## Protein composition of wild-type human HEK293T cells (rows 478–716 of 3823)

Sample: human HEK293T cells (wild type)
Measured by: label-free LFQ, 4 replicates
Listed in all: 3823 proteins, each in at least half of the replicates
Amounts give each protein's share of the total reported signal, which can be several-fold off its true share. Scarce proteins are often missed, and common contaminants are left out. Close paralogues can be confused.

478. Solute carrier family 25 member 3 (SLC25A3) — 420 ppm
479. Dolichyl-diphosphooligosaccharide--protein glycosyltransferase subunit 2 (RPN2) — 420 ppm
480. Isocitrate dehydrogenase [NADP], mitochondrial (IDH2) — 420 ppm
481. Phenylalanine--tRNA ligase beta subunit (FARSB) — 420 ppm
482. N-alpha-acetyltransferase 15, NatA auxiliary subunit (NAA15) — 410 ppm
483. Band 4.1-like protein 2 (EPB41L2) — 410 ppm
484. Host cell factor 1 (HCFC1) — 410 ppm
485. Proteasome subunit beta type-2 (PSMB2) — 410 ppm
486. Aminopeptidase B (RNPEP) — 410 ppm
487. Regulator of nonsense transcripts 1 (UPF1) — 410 ppm
488. 4-trimethylaminobutyraldehyde dehydrogenase (ALDH9A1) — 410 ppm
489. Alpha-centractin (ACTR1A) — 410 ppm
490. RNA-binding protein FUS (FUS) — 410 ppm
491. Ubiquitin-conjugating enzyme E2 L3 (UBE2L3/UBE2L5) — 410 ppm
492. Cell division cycle 5-like protein (CDC5L) — 400 ppm
493. Eukaryotic translation initiation factor 2 subunit 1 (EIF2S1) — 400 ppm
494. 26S proteasome regulatory subunit 6A (PSMC3) — 400 ppm
495. Adenine phosphoribosyltransferase (APRT) — 400 ppm
496. Large ribosomal subunit protein uL24 (RPL26) — 400 ppm
497. Alcohol dehydrogenase class-3 (ADH5) — 400 ppm
498. Ribosomal L1 domain-containing protein 1 (RSL1D1) — 400 ppm
499. Splicing factor 3A subunit 3 (SF3A3) — 400 ppm
500. Apoptosis inhibitor 5 (API5) — 400 ppm
501. Ras-related protein Rab-7a (RAB7A) — 400 ppm
502. Small nuclear ribonucleoprotein Sm D3 (SNRPD3) — 390 ppm
503. Mitotic checkpoint protein BUB3 (BUB3) — 390 ppm
504. Replication protein A 32 kDa subunit (RPA2) — 390 ppm
505. TATA-binding protein-associated factor 2N (TAF15) — 390 ppm
506. ADP-sugar pyrophosphatase (NUDT5) — 390 ppm
507. Eukaryotic translation initiation factor 3 subunit F (EIF3F) — 390 ppm
508. Tryptophan--tRNA ligase, cytoplasmic (WARS1) — 390 ppm
509. SUMO-activating enzyme subunit 1 (SAE1) — 390 ppm
510. Ubiquitin-conjugating enzyme E2 N (UBE2N/UBE2NL) — 390 ppm
511. Importin-7 (IPO7) — 390 ppm
512. Stomatin-like protein 2, mitochondrial (STOML2) — 390 ppm
513. Apoptotic chromatin condensation inducer in the nucleus (ACIN1) — 390 ppm
514. Structural maintenance of chromosomes protein 3 (SMC3) — 390 ppm
515. Src substrate cortactin (CTTN) — 390 ppm
516. Non-histone chromosomal protein HMG-14 (HMGN1) — 390 ppm
517. 26S proteasome non-ATPase regulatory subunit 6 (PSMD6) — 390 ppm
518. Ribose-phosphate pyrophosphokinase 1 (PRPS1) — 390 ppm
519. DNA replication licensing factor MCM5 (MCM5) — 380 ppm
520. Acidic leucine-rich nuclear phosphoprotein 32 family member B (ANP32B) — 380 ppm
521. Small ribosomal subunit protein uS19 (RPS15) — 380 ppm
522. Proteasome subunit alpha type-2 (PSMA2) — 380 ppm
523. Serine/arginine-rich splicing factor 9 (SRSF9) — 380 ppm
524. Trifunctional enzyme subunit beta, mitochondrial (HADHB) — 380 ppm
525. Protein arginine N-methyltransferase 5 (PRMT5) — 380 ppm
526. Vacuolar protein sorting-associated protein 35 (VPS35) — 380 ppm
527. PC4 and SFRS1-interacting protein (PSIP1) — 380 ppm
528. Signal recognition particle 9 kDa protein (SRP9) — 380 ppm
529. Chromobox protein homolog 5 (CBX5) — 380 ppm
530. Ubiquitin-associated protein 2-like (UBAP2L) — 380 ppm
531. Eukaryotic translation initiation factor 3 subunit M (EIF3M) — 380 ppm
532. Medium-chain specific acyl-CoA dehydrogenase, mitochondrial (ACADM) — 370 ppm
533. Large ribosomal subunit protein eL36 (RPL36) — 370 ppm
534. Eukaryotic translation initiation factor 4B (EIF4B) — 370 ppm
535. Reticulocalbin-1 (RCN1) — 370 ppm
536. 26S proteasome regulatory subunit 10B (PSMC6) — 370 ppm
537. Small ribosomal subunit protein eS21 (RPS21) — 370 ppm
538. Probable ATP-dependent RNA helicase DDX6 (DDX6) — 370 ppm
539. Lamin-B2 (LMNB2) — 370 ppm
540. PDZ and LIM domain protein 1 (PDLIM1) — 370 ppm
541. Deoxyuridine 5'-triphosphate nucleotidohydrolase, mitochondrial (DUT) — 370 ppm
542. Synaptic vesicle membrane protein VAT-1 homolog (VAT1) — 360 ppm
543. Actin-related protein 3 (ACTR3) — 360 ppm
544. F-actin-capping protein subunit beta (CAPZB) — 360 ppm
545. Exosome RNA helicase MTR4 (MTREX) — 360 ppm
546. Ubiquitin-like FUBI-ribosomal protein eS30 fusion protein (FAU) — 360 ppm
547. Ribonucleoside-diphosphate reductase large subunit (RRM1) — 360 ppm
548. THO complex subunit 4 (ALYREF) — 360 ppm
549. Transportin-1 (TNPO1) — 360 ppm
550. S-adenosylmethionine synthase isoform type-2 (MAT2A) — 360 ppm
551. Signal recognition particle 14 kDa protein (SRP14) — 360 ppm
552. RNA-binding protein 4 (RBM4) — 360 ppm
553. Cytochrome c oxidase subunit 5A, mitochondrial (COX5A) — 360 ppm
554. FERM domain containing kindlin 2 (FERMT2) — 350 ppm
555. Elongin-B (ELOB) — 350 ppm
556. DAZ-associated protein 1 (DAZAP1) — 350 ppm
557. Nuclear transport factor 2 (NUTF2) — 340 ppm
558. Flap endonuclease 1 (FEN1) — 340 ppm
559. Guanine nucleotide-binding protein G(I)/G(S)/G(T) subunit beta-1 (GNB1) — 340 ppm
560. Myosin regulatory light chain 12A (MYL12A/MYL12B/MYL9) — 340 ppm
561. Nucleolar protein 56 (NOP56) — 340 ppm
562. Hexokinase-1 (HK1) — 340 ppm
563. Adenylosuccinate lyase (ADSL) — 340 ppm
564. Mannose-6-phosphate isomerase (MPI) — 340 ppm
565. Large ribosomal subunit protein eL31 (RPL31) — 340 ppm
566. Basigin (BSG) — 340 ppm
567. Aspartate aminotransferase, cytoplasmic (GOT1) — 340 ppm
568. U5 small nuclear ribonucleoprotein 40 kDa protein (SNRNP40) — 340 ppm
569. Hydroxyacyl-coenzyme A dehydrogenase, mitochondrial (HADH) — 330 ppm
570. RNA-binding protein RO60 (RO60) — 330 ppm
571. Cleavage and polyadenylation specificity factor subunit 5 (NUDT21) — 330 ppm
572. Protein-L-isoaspartate(D-aspartate) O-methyltransferase (PCMT1) — 330 ppm
573. 26S proteasome non-ATPase regulatory subunit 10 (PSMD10) — 330 ppm
574. Ribonuclease inhibitor (RNH1) — 330 ppm
575. Protein FAM50A (FAM50A) — 330 ppm
576. Double-stranded RNA-specific adenosine deaminase (ADAR) — 330 ppm
577. Cullin-4B (CUL4B) — 330 ppm
578. Phosphatidylinositol transfer protein beta isoform (PITPNB) — 330 ppm
579. Dynactin subunit 2 (DCTN2) — 330 ppm
580. Alpha-aminoadipic semialdehyde dehydrogenase (ALDH7A1) — 330 ppm
581. Drebrin (DBN1) — 330 ppm
582. Enoyl-CoA hydratase, mitochondrial (ECHS1) — 330 ppm
583. Pyrroline-5-carboxylate reductase 1, mitochondrial (PYCR1) — 330 ppm
584. SUMO-conjugating enzyme UBC9 (UBE2I) — 330 ppm
585. 26S proteasome regulatory subunit 4 (PSMC1) — 330 ppm
586. Eukaryotic translation initiation factor 3 subunit G (EIF3G) — 330 ppm
587. Rab GDP dissociation inhibitor alpha (GDI1) — 330 ppm
588. Clathrin light chain A (CLTA) — 330 ppm
589. Sarcoplasmic/endoplasmic reticulum calcium ATPase 2 (ATP2A2) — 330 ppm
590. Small ribosomal subunit protein uS12 (RPS23) — 320 ppm
591. Phenylalanine--tRNA ligase alpha subunit (FARSA) — 320 ppm
592. Fatty acid-binding protein 5 (FABP5) — 320 ppm
593. Leucine-rich repeat-containing protein 47 (LRRC47) — 320 ppm
594. Translin (TSN) — 320 ppm
595. Non-histone chromosomal protein HMG-17 (HMGN2) — 320 ppm
596. SWI/SNF complex subunit SMARCC1 (SMARCC1) — 320 ppm
597. Tubulin alpha-1A chain (TUBA1A) — 320 ppm
598. Hypoxia up-regulated protein 1 (HYOU1) — 320 ppm
599. Tubulin beta-2B chain (TUBB2B) — 320 ppm
600. Coatomer subunit delta (ARCN1) — 320 ppm
601. Caprin-1 (CAPRIN1) — 320 ppm
602. Cytosol aminopeptidase (LAP3) — 320 ppm
603. U2 small nuclear ribonucleoprotein A' (SNRPA1) — 320 ppm
604. Thymosin beta-10 (TMSB10) — 320 ppm
605. Kinectin (KTN1) — 320 ppm
606. Protein DEK (DEK) — 320 ppm
607. Activated RNA polymerase II transcriptional coactivator p15 (SUB1) — 320 ppm
608. Dolichyl-diphosphooligosaccharide--protein glycosyltransferase 48 kDa subunit (DDOST) — 310 ppm
609. Vesicle-fusing ATPase (NSF) — 310 ppm
610. Transcription elongation regulator 1 (TCERG1) — 310 ppm
611. Transcription factor BTF3 (BTF3) — 310 ppm
612. Isoleucine--tRNA ligase, mitochondrial (IARS2) — 310 ppm
613. Glutaredoxin-3 (GLRX3) — 310 ppm
614. Nuclear pore complex protein Nup93 (NUP93) — 310 ppm
615. Glutathione peroxidase 1 (GPX1) — 310 ppm
616. Heterogeneous nuclear ribonucleoprotein U-like protein 2 (HNRNPUL2) — 310 ppm
617. Glyoxalase domain-containing protein 4 (GLOD4) — 310 ppm
618. Cytochrome c (CYCS) — 310 ppm
619. Fumarate hydratase, mitochondrial (FH) — 310 ppm
620. SAP domain-containing ribonucleoprotein (SARNP) — 310 ppm
621. Dynactin subunit 1 (DCTN1) — 310 ppm
622. Peptidyl-prolyl cis-trans isomerase FKBP1A (FKBP1A) — 310 ppm
623. Large ribosomal subunit protein eL34 (RPL34) — 310 ppm
624. Spermidine synthase (SRM) — 310 ppm
625. dCTP pyrophosphatase 1 (DCTPP1) — 310 ppm
626. Serine/threonine-protein phosphatase 2A catalytic subunit alpha isoform (PPP2CA) — 310 ppm
627. Replication protein A 14 kDa subunit (RPA3) — 310 ppm
628. H/ACA ribonucleoprotein complex subunit DKC1 (DKC1) — 310 ppm
629. 26S proteasome non-ATPase regulatory subunit 13 (PSMD13) — 300 ppm
630. RNA-binding protein 8A (RBM8A) — 300 ppm
631. Non-selective voltage-gated ion channel VDAC3 (VDAC3) — 300 ppm
632. Myb-binding protein 1A (MYBBP1A) — 300 ppm
633. Acidic leucine-rich nuclear phosphoprotein 32 family member E (ANP32E) — 300 ppm
634. Isocitrate dehydrogenase [NAD] subunit alpha, mitochondrial (IDH3A) — 300 ppm
635. Endoplasmic reticulum resident protein 29 (ERP29) — 300 ppm
636. Tubulin--tyrosine ligase-like protein 12 (TTLL12) — 290 ppm
637. Dihydropyrimidinase-related protein 2 (DPYSL2) — 290 ppm
638. Adenylosuccinate synthetase isozyme 2 (ADSS2) — 290 ppm
639. Cyclin-dependent kinase inhibitor 2A (CDKN2A) — 290 ppm
640. Ras-related protein Rab-1B (RAB1B/RAB1C) — 290 ppm
641. Eukaryotic translation initiation factor 3 subunit E (EIF3E) — 290 ppm
642. MARCKS-related protein (MARCKSL1) — 290 ppm
643. Platelet-activating factor acetylhydrolase IB subunit alpha2 (PAFAH1B2) — 290 ppm
644. GrpE protein homolog 1, mitochondrial (GRPEL1) — 290 ppm
645. Eukaryotic translation initiation factor 3 subunit D (EIF3D) — 290 ppm
646. Radixin (RDX) — 290 ppm
647. 26S proteasome non-ATPase regulatory subunit 4 (PSMD4) — 290 ppm
648. N-acetylneuraminate-9-phosphate synthase (NANS) — 290 ppm
649. RNA-binding protein 39 (RBM39) — 290 ppm
650. Annexin A11 (ANXA11) — 290 ppm
651. ATP synthase peripheral stalk subunit OSCP, mitochondrial (ATP5PO) — 290 ppm
652. Glyoxylate reductase/hydroxypyruvate reductase (GRHPR) — 290 ppm
653. NADH-ubiquinone oxidoreductase 75 kDa subunit, mitochondrial (NDUFS1) — 290 ppm
654. Prefoldin subunit 2 (PFDN2) — 280 ppm
655. Dynein light chain 1, cytoplasmic (DYNLL1) — 280 ppm
656. Ran GTPase-activating protein 1 (RANGAP1) — 280 ppm
657. Sideroflexin-1 (SFXN1) — 280 ppm
658. Proteasome subunit beta type-6 (PSMB6) — 280 ppm
659. Signal recognition particle subunit SRP72 (SRP72) — 280 ppm
660. Nicotinamide phosphoribosyltransferase (NAMPT) — 280 ppm
661. Protein phosphatase 1G (PPM1G) — 280 ppm
662. Casein kinase II subunit alpha (CSNK2A1/CSNK2A3) — 280 ppm
663. Dynamin-2 (DNM2) — 280 ppm
664. ELAV-like protein 1 (ELAVL1) — 280 ppm
665. Farnesyl pyrophosphate synthase (FDPS) — 280 ppm
666. Ubiquitin carboxyl-terminal hydrolase 5 (USP5) — 280 ppm
667. THO complex subunit 3 (THOC3) — 270 ppm
668. AP-2 complex subunit beta (AP2B1) — 270 ppm
669. Oxygen-dependent coproporphyrinogen-III oxidase, mitochondrial (CPOX) — 270 ppm
670. Eukaryotic translation initiation factor 2 subunit 2 (EIF2S2) — 270 ppm
671. Ras-related protein Rab-11B (RAB11B/RAB11A) — 270 ppm
672. Eukaryotic translation initiation factor 5 (EIF5) — 270 ppm
673. Mitochondrial 2-oxoglutarate/malate carrier protein (SLC25A11) — 270 ppm
674. NEDD8-conjugating enzyme Ubc12 (UBE2M) — 270 ppm
675. Inorganic pyrophosphatase 2, mitochondrial (PPA2) — 270 ppm
676. Valine--tRNA ligase (VARS1) — 270 ppm
677. Kinesin-1 heavy chain (KIF5B) — 270 ppm
678. Splicing factor 1 (SF1) — 270 ppm
679. Large ribosomal subunit protein eL24 (RPL24) — 270 ppm
680. Ataxin-10 (ATXN10) — 270 ppm
681. Glutathione S-transferase omega-1 (GSTO1) — 270 ppm
682. Polyadenylate-binding protein 4 (PABPC4) — 270 ppm
683. Pinin (PNN) — 270 ppm
684. Small nuclear ribonucleoprotein E (SNRPE) — 260 ppm
685. Chloride intracellular channel protein 4 (CLIC4) — 260 ppm
686. ATP-dependent 6-phosphofructokinase, liver type (PFKL) — 260 ppm
687. Histone acetyltransferase type B catalytic subunit (HAT1) — 260 ppm
688. ATP-dependent RNA helicase DDX19A (DDX19A/DDX19B) — 260 ppm
689. Large ribosomal subunit protein eL42 (RPL36A) — 260 ppm
690. NHP2-like protein 1 (SNU13) — 260 ppm
691. Endoplasmic reticulum resident protein 44 (ERP44) — 260 ppm
692. Small nuclear ribonucleoprotein Sm D1 (SNRPD1) — 260 ppm
693. TAR DNA-binding protein 43 (TARDBP) — 260 ppm
694. Proteasome subunit beta type-7 (PSMB7) — 260 ppm
695. Tubulin-folding cofactor B (TBCB) — 260 ppm
696. Glucose-6-phosphate 1-dehydrogenase (G6PD) — 260 ppm
697. Lon protease homolog, mitochondrial (LONP1) — 260 ppm
698. Septin-11 (SEPTIN11) — 260 ppm
699. Protein enabled homolog (ENAH) — 260 ppm
700. DNA mismatch repair protein Msh2 (MSH2) — 260 ppm
701. Glutamine amidotransferase class 1 domain containing 3 (GATD3) — 260 ppm
702. DNA topoisomerase 1 (TOP1) — 260 ppm
703. Signal recognition particle subunit SRP68 (SRP68) — 260 ppm
704. Small nuclear ribonucleoprotein F (SNRPF) — 250 ppm
705. Peptidyl-prolyl cis-trans isomerase NIMA-interacting 1 (PIN1) — 250 ppm
706. Sorcin (SRI) — 250 ppm
707. 17S U2 SnRNP complex component HTATSF1 (HTATSF1) — 250 ppm
708. RNA-binding protein Raly (RALY) — 250 ppm
709. Mitochondrial import inner membrane translocase subunit Tim13 (TIMM13) — 250 ppm
710. Probable ATP-dependent RNA helicase DDX46 (DDX46) — 250 ppm
711. SWI/SNF-related matrix-associated actin-dependent regulator of chromatin subfamily A member 5 (SMARCA5) — 250 ppm
712. 26S proteasome non-ATPase regulatory subunit 12 (PSMD12) — 250 ppm
713. Cytochrome c oxidase subunit 4 isoform 1, mitochondrial (COX4I1) — 250 ppm
714. Ataxin-2-like protein (ATXN2L) — 250 ppm
715. V-type proton ATPase catalytic subunit A (ATP6V1A) — 250 ppm
716. Protein CDV3 homolog (CDV3) — 250 ppm